== Mycobacterium smegmatis altRP deletion versus complemented strain under zinc limitation: whole-cell proteome ==

Whole-cell lysates were compared between Mycobacterium smegmatis lacking the alternative ribosomal protein (altRP) operon and the same deletion strain with the operon reintroduced, both grown in Sauton's medium without added zinc. The altRP operon encodes zinc-independent paralogs of ribosomal proteins that can replace the zinc-binding forms when zinc is limiting. Comparing against the complemented strain attributes differences to the operon rather than to the rest of the genome.

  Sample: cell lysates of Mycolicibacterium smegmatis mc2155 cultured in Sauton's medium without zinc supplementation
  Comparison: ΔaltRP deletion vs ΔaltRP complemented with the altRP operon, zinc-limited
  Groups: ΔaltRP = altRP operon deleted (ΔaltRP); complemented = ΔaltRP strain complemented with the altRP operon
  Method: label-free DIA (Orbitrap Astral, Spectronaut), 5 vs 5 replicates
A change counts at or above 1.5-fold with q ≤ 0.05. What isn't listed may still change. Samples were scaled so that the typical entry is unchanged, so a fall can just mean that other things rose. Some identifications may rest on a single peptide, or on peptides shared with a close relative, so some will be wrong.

Of 3591 proteins tested, 32 were higher and 50 lower in “ΔaltRP” than in “complemented”.

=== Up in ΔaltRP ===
Gene name,Protein,Factor,Same direction in
MSMEG_5102,ABC transporter ATP-binding protein,11x,5/5
MSMEG_4336,DUF3145 domain-containing protein,8.2x,2/2
rpsR2,Small ribosomal subunit protein bS18B,3.9x,5/5
rpmG1,Large ribosomal subunit protein bL33A,3.7x,5/5
lexA,LexA repressor,2.9x,5/5
ksgA,Ribosomal RNA small subunit methyltransferase A,2.9x,5/5
rlmN,Probable dual-specificity RNA methyltransferase RlmN,2.8x,5/5
infB,Translation initiation factor IF-2,2.7x,5/5
MSMEG_6253,Fur family protein transcriptional regulator,2.7x,4/4
senX3,Sensor-like histidine kinase SenX3,2.5x,5/5
rsmH,Ribosomal RNA small subunit methyltransferase H,2.5x,5/5
MSMEG_0638,Conserved hypothetical proline and threonine rich protein,2.3x,5/5
proB,Glutamate 5-kinase,2.3x,5/5
hutI,Imidazolonepropionase,2.2x,4/4
obg,GTPase Obg,2.2x,5/5
MSMEG_0692,Molecular chaperone,2.2x,5/5
MSMEG_6073,Uncharacterized tRNA/rRNA methyltransferase MSMEG_6073/MSMEI_5913,2.2x,5/5
MSMEG_2636,"Regulatory protein, LacI",2.2x,4/4
MSMEG_2752,RNA polymerase sigma factor,2.1x,5/5
hup,DNA-binding protein HupB,2.1x,5/5
MSMEG_4121,GntR-family protein transcriptional regulator,2.1x,5/5
MSMEG_1708,"Ribose operon repressor, putative",2x,5/5
MSMEG_2778,Ribonuclease D,1.9x,5/5
rbfA,Ribosome-binding factor A,1.9x,5/5
MSMEG_6257,Aspartokinase,1.9x,5/5
mfd,Transcription-repair-coupling factor,1.8x,5/5
MSMEG_4340,NAD/mycothiol-dependent formaldehyde dehydrogenase,1.8x,5/5
purA,Adenylosuccinate synthetase,1.8x,5/5
MSMEG_6098,Chalcone/stilbene synthase family protein,1.6x,5/5

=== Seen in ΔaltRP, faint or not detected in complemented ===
Symbol,Description,Replicates detected
sepF,Cell division protein SepF,4/5
MSMEG_6606,Uncharacterized protein,5/5
MSMEG_6081,Uncharacterized protein,5/5

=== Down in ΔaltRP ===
Symbol,Protein,Factor,Same direction in
MSMEG_5827,Glyoxalase family protein,7.9x,5/5
MSMEG_3225,Ferredoxin-dependent glutamate synthase 1,4.8x,5/5
MSMEG_0449,"Transporter, major facilitator family protein, putative",4.5x,5/5
MSMEG_4399,Mucin,4.4x,5/5
eutB,Ethanolamine ammonia-lyase large subunit,3.8x,4/4
MSMEG_5000,"Transcriptional regulator, LysR family protein",3.4x,5/5
MSMEG_1280,Hypothetical cytosolic protein,3.2x,4/4
MSMEG_2092,D-aminopeptidase,3.2x,5/5
MSMEG_1279,Uncharacterized protein MSMEG_1279/MSMEI_1241,3.1x,5/5
cobB,"Hydrogenobyrinate a,c-diamide synthase",2.6x,5/5
recD,RecBCD enzyme subunit RecD,2.6x,5/5
MSMEG_4250,Membrane transport ATPase,2.5x,5/5
MSMEG_0882,Uncharacterized protein,2.4x,5/5
MSMEG_5634,Toxin,2.4x,5/5
MSMEG_4083,Monooxygenase,2.4x,5/5
MSMEG_5635,Kanamycin biosynthetic protein,2.4x,5/5
MSMEG_0913,Methoxy mycolic acid synthase 1,2.4x,5/5
recC,RecBCD enzyme subunit RecC,2.3x,5/5
MSMEG_1356,DinB superfamily protein,2.2x,5/5
MSMEG_5083,DivIVA domain-containing protein,2.2x,5/5
MSMEG_5732,Monooxygenase,2.2x,5/5
MSMEG_5055,NAD-dependent malic enzyme,2.2x,5/5
MSMEG_1892,Transferase,2.2x,5/5
MSMEG_1013,ATP-binding protein,2.1x,5/5
coaBC,Coenzyme A biosynthesis bifunctional protein CoaBC,2.1x,5/5
MSMEG_2615,Chelatase,2.1x,5/5
recB,RecBCD enzyme subunit RecB,2.1x,5/5
MSMEG_4330,Short chain dehydrogenase,2.1x,5/5
aroE,Shikimate-5-dehydrogenase,2x,5/5
MSMEG_3430,SAM-dependent methyltransferase,2x,5/5
MSMEG_0741,Luciferase-like domain-containing protein,2x,5/5
gmk,Guanylate kinase,2x,5/5
MSMEG_4579,Phosphoglycerate mutase family protein,1.9x,5/5
MSMEG_5736,Cyclase/dehydrase,1.9x,5/5
MSMEG_2666,Multimeric flavodoxin WrbA,1.9x,5/5
MSMEG_1073,"Oxidoreductase, short-chain dehydrogenase/reductase family protein",1.9x,5/5
pepN,Aminopeptidase N,1.8x,5/5
xth,Exodeoxyribonuclease III,1.8x,5/5
lprG,Lipoarabinomannan carrier protein LprG,1.8x,5/5
MSMEG_6907,MmcI protein,1.7x,5/5
cds1,L-cysteine desulfhydrase Cds1,1.7x,5/5
MSMEG_3080,Putative gluconeogenesis factor,1.6x,5/5
trpS,Tryptophan--tRNA ligase,1.6x,5/5
pgk,Phosphoglycerate kinase,1.6x,5/5
MSMEG_4722,Short-chain dehydrogenase,1.5x,5/5

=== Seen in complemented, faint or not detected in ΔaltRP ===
Symbol,Protein,Replicates detected
rpsN,Small ribosomal subunit protein uS14A,5/5
rpmB,Large ribosomal subunit protein bL28,5/5
rpmG2,Large ribosomal subunit protein bL33B,5/5
rpsR1,Small ribosomal subunit protein bS18A,5/5
MSMEG_4516,"2,3-dihydroxybenzoate-AMP ligase",4/5

Ribosomal proteins uS14A, bL28, bL33B and bS18A were detected only in the complemented strain and not in the deletion strain, which fits their being products of the deleted operon. Their paralogs bS18B and bL33A are higher in the deletion strain. Ribosome assembly and maturation factors (KsgA, RsmH, RbfA, Obg) and the initiation factor IF-2 are also higher there, while the RecBCD subunits are lower.